Title: Coiled-coil domain-containing protein 126 (CCDC126), Homo sapiens

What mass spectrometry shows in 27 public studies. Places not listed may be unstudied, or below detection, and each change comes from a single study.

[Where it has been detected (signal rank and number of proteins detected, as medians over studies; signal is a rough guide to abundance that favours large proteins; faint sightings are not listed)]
  blood plasma: rank 450 of 1100 (2 studies, 360 to 540)
  cerebrospinal fluid: rank 660 of 1100 (2 studies, 290 to 1000)
  exocrine pancreas: rank 4600 of 6700 (1 study)
  SW480 cells: rank 5200 of 7900 (1 study)
  prostate cancer cells: rank 5800 of 9600 (1 study)

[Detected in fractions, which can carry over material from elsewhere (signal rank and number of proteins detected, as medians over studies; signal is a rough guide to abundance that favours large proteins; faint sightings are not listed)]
  blood plasma, depleted of abundant proteins: rank 190 of 1000 (3 studies, 140 to 280)

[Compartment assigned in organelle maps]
  golgi apparatus (UniProt gives secreted): Flp-In 293 cells, liver, SGBS adipocytes

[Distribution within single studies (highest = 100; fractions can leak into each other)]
  autonomic ganglia cancer cell lines 100, biliary tract cancer cell lines 96, central nervous system cancer cell lines 67, stomach cancer cell lines 53, down to haematopoietic and lymphoid cancer cell lines 26
  T47D cells 100, MCF7 cells 85, HCC1419 cells 77, CAL-51 cells 76, down to SUM149PT cells 41
  MDA-MB-468 cells 100, MDA-MB-453 cells 83, SUM185PE cells 77, HCC1599 cells 53, down to BT-549 cells 30
  TANOUE cells 100, HPB-ALL cells 60, MOLT-16 cells 59, A3 cells 57, down to ALL-SIL cells 15

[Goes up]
  human HT-1080 fibrosarcoma cells; RSL3 vs vehicle (DMSO): 1.5-fold (n=3)
  human Ff-I01 iPSCs differentiated into hepatocyte-like cells in 2D culture; day 7 of differentiation vs day 0 iPSCs: 1.7-fold (n=3)
  human Ff-I01 iPSCs differentiated into hepatocyte-like cells in 2D culture; day 11 of differentiation vs day 0 iPSCs: 2.6-fold (n=3)
  human Ff-I01 iPSCs differentiated into hepatocyte-like cells in 2D culture; day 13 of differentiation vs day 0 iPSCs: 6.4-fold (n=3)
  human Ff-I01 iPSCs differentiated into hepatocyte-like cells in 2D culture; day 17 of differentiation vs day 0 iPSCs: 17-fold (n=2)
  human Ff-I01 iPSCs differentiated into hepatocyte-like cells in 2D culture; day 21 of differentiation vs day 0 iPSCs: 9.6-fold (n=3)
  human MCF7 breast cancer cells; long-term estrogen-deprived (LTED) vs parental, both serum-starved and unstimulated: 2.9-fold (n=3)
  human MCF7 breast cancer cells; long-term estrogen-deprived (LTED) cells in their own estrogen-free medium vs parental cells in normal medium: 8-fold (n=3)
  human MCF7 breast cancer cells; long-term estrogen deprivation vs parental regular medium: 6-fold (n=3)
  human OMM2.5 uveal melanoma cells expressing Cas9 with a doxycycline-inducible CDS2 sgRNA; doxycycline-induced CDS2 knockout vs DMSO vehicle: 1.4-fold (n=3)
  human PANC-1 pancreatic cancer cells; RMC-7977 (168 h) vs DMSO: 2.1-fold (n=3)
  in vitro differentiated human SGBS adipocytes; 10 µM TBBPA vs DMSO (8 days): 1.6-fold (n=4)
  in vitro differentiated human SGBS adipocytes; 10 µM TBBPS vs DMSO (8 days): 1.9-fold (n=4)
  tissue-engineered human veins; reconditioning with whole blood vs decellularized: 2.3-fold (n=15)

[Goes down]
  human MCF7 breast cancer cells; tamoxifen-resistant (TAMR) vs parental, both serum-starved and unstimulated: 1.7-fold (n=3)
  serum-free culture medium of human MDA-MB-231 breast cancer cells; palbociclib (7 days) vs DMSO: 1.5-fold (n=3)
  human SW620 colorectal adenocarcinoma cells vs human SW480 colorectal adenocarcinoma cells; SW620 vs SW480 cells: 1.5-fold (n=3)

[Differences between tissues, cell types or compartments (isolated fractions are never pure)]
  Homo sapiens CD4+ T cells; membrane/organelle fraction vs cytosol, resting cells: 3.9-fold higher (n=3)